Title: ILDR1 Immunoglobulin-like domain-containing receptor 1 in Homo sapiens

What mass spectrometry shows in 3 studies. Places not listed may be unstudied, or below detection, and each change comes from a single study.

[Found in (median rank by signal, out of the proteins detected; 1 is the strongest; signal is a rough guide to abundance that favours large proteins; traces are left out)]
* head and neck squamous cell carcinoma tumor: no. 1500 of 9200 (1 study)
* SW1463 cells: no. 2300 of 8600 (1 study)
* MIA PaCa-2 cells: no. 3300 of 8600 (1 study)

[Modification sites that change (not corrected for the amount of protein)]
* S422 phosphorylation (Q86SU0): human BT-474 cells; 10% serum (10 min) vs untreated: 3.4x higher (n=4)
* T355 phosphorylation (Q86SU0): human HaCaT cells; 10% serum (10 min) vs untreated: 40x higher (n=4)